# SIS1 – Protein SIS1 in Saccharomyces cerevisiae

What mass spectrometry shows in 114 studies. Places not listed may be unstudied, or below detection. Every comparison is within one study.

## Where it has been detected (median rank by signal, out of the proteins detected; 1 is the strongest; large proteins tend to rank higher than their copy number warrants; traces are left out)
colonies [rank 200 of 2500 (1 study)]
cultured cells [rank 300 of 2800 (97 studies, middle half 230 to 380)]
meiotic cells [rank 470 of 2600 (1 study)]

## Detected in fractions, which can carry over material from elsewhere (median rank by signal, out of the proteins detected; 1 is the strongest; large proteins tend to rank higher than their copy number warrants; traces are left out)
cultured cells, crude membranes [rank 250 of 3500 (1 study)]
cultured cells, 78,000 g pellet [rank 230 of 2800 (1 study)]
cultured cells, vacuoles [rank 180 of 1600 (4 studies, 150 to 360)]
cultured cells, insoluble fraction [rank 280 of 3000 (2 studies, 210 to 350)]
cultured cells, 24,000 g pellet [rank 300 of 3400 (1 study)]
cultured cells, 12,000 g pellet [rank 300 of 3600 (1 study)]
cultured cells, 6,000 g pellet [rank 340 of 4000 (1 study)]
cultured cells, 1,000 g pellet [rank 370 of 3900 (1 study)]
cultured cells, chromatin [rank 400 of 4300 (2 studies, 260 to 540)]
cultured cells, mitochondria [rank 360 of 3000 (3 studies, 250 to 770)]
cultured cells, 3,000 g pellet [rank 420 of 3900 (1 study)]
cultured cells, soluble fraction [rank 350 of 2200 (4 studies, 270 to 520)]
cultured cells, nucleus [rank 490 of 3400 (2 studies, 230 to 760)]
cultured cells, cytosol [rank 580 of 2600 (1 study)]
cultured cells, ribosomes [rank 560 of 1900 (1 study)]

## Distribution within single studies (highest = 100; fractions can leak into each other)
fractions of cultured cells: crude membranes 100, whole 68, ER membranes, Rtn1 immunoisolation 22, carbonate-washed membranes 14
fractions of cultured cells: 78,000 g pellet 100, 1,000 g pellet 89, 3,000 g pellet 83, 6,000 g pellet 81, down to cytosol 33

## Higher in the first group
rpn4 deletion vs wild type, both untreated, in wild-type Saccharomyces cerevisiae cells grown in SCD medium: 2.1× (n=4)
37 °C for 30 min vs 25 °C, in Saccharomyces cerevisiae cultures (total lysate): 2.2× (n=3)
42 °C for 30 min vs 25 °C, in Saccharomyces cerevisiae cultures (total lysate): 2.1× (n=3)
37 °C for 30 min vs 25 °C, in soluble fraction of Saccharomyces cerevisiae cultures: 2.5× (n=6)
42 °C for 30 min vs 25 °C, in soluble fraction of Saccharomyces cerevisiae cultures: 2.7× (n=6); this study has 2 more such comparisons
nitrogen limitation (C/N 50) vs carbon limitation, in Saccharomyces cerevisiae chemostat cultures at dilution rate 0.2 per hour: 1.5× (n=2)
NatB catalytic subunit (naa20) knockout vs wild type, both in synthetic complete medium at 30 °C, in BY4741 yeast cells: 1.7× (n=4)
heat stress 37 °C for 30 min vs 25 °C, both with bortezomib, in Saccharomyces cerevisiae cells in culture, treated with bortezomib: 2.6× (n=3)
heat stress 42 °C for 30 min vs 25 °C, both with bortezomib, in Saccharomyces cerevisiae cells in culture, treated with bortezomib: 3.1× (n=3)
ups1Δ vs wild type, in Saccharomyces cerevisiae cells grown in synthetic complete glucose medium: 1.5× (n=4)
42 °C for 60 min vs 25 °C, wild type, in Saccharomyces cerevisiae cells: 2.1× (n=3)
37 °C for 60 min vs 25 °C, wild type, in Saccharomyces cerevisiae cells: 1.9× (n=2)
42 °C for 30 min vs 25 °C, control strain, in Saccharomyces cerevisiae anchor-away strain cells: 2.1× (n=3)
10 h vs 0 h in sporulation medium, in diploid SK1 budding yeast cells: 1.5× (n=3)
41°C for 4 h vs 25°C, in wild-type, in Saccharomyces cerevisiae BY4741 cells grown in YPD: 2× (n=3)
heat stress (39 C) vs unstressed, in formaldehyde cross-linked total lysate (low-speed clarified) of Saccharomyces cerevisiae cells expressing Myc-tagged Tpk3: 2.2× (n=3)
heat stress (39 C) vs unstressed, supernatant fraction, in high-speed sedimentation fractions of cross-linked lysate of Saccharomyces cerevisiae cells expressing Myc-tagged Tpk3: 2.5× (n=3)
prior heat shock vs no heat shock, 1 h glucose starvation, in haploid Saccharomyces cerevisiae cells grown in SCD medium: 3.2× (n=4)
prior heat shock vs no heat shock, 20 h glucose starvation, in haploid Saccharomyces cerevisiae cells grown in SCD medium: 3.3× (n=4)
prior heat shock vs no heat shock, 1 h glucose starvation with antimycin A, in haploid Saccharomyces cerevisiae cells grown in SCD medium: 2.3× (n=4)
prior heat shock vs no heat shock, 20 h glucose starvation with antimycin A, in haploid Saccharomyces cerevisiae cells grown in SCD medium: 2.7× (n=4)
Sam37 S194E,S199E,T201E phosphomimetic mutant vs wild type, both at 37 °C, in mitochondria isolated from Saccharomyces cerevisiae YPH499 cells: 1.6× (n=4)

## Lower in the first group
24 h vs start of fermentation, in Saccharomyces cerevisiae yeast cells in beer fermentation: 1.7× (n=2)
Hsf1 depletion with Msn2/Msn4 deletion vs wild type, at 37 °C for 60 min, in Saccharomyces cerevisiae cells: 2.3× (n=2)
Hsf1 depletion with Msn2/Msn4 deletion vs wild type, at 42 °C for 60 min, in Saccharomyces cerevisiae cells: 2.9× (n=3)
Hsf1 depletion with Msn2/Msn4 deletion vs control strain, at 37 °C for 30 min, in Saccharomyces cerevisiae anchor-away strain cells: 1.7× (n=3)
Hsf1 depletion with Msn2/Msn4 deletion vs control strain, at 42 °C for 30 min, in Saccharomyces cerevisiae anchor-away strain cells: 2× (n=3)
2 h recovery vs YPE growth, wild type, in Saccharomyces cerevisiae cells: 1.5× (n=3)
oleate vs glucose as carbon source, in whole cells of Saccharomyces cerevisiae strain BY4741: 1.6× (n=4)

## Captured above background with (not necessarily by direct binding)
His-Hsc82 pull-down vs untagged strain pull-down, in cobalt-affinity pull-downs from UV-irradiated Saccharomyces cerevisiae W303 cells: 5.2× (n=3)
His-Hsp90-Bpa pull-down vs untagged strain pull-down, in cobalt-affinity pull-downs from UV-irradiated Saccharomyces cerevisiae W303 cells: 6.9× (n=3)

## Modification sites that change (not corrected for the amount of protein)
S339 phosphorylation (P25294): nitrogen starvation vs exponential growth, wild type, in Saccharomyces cerevisiae wild-type cells grown in synthetic dextrose complete medium: 1.8× lower (n=6)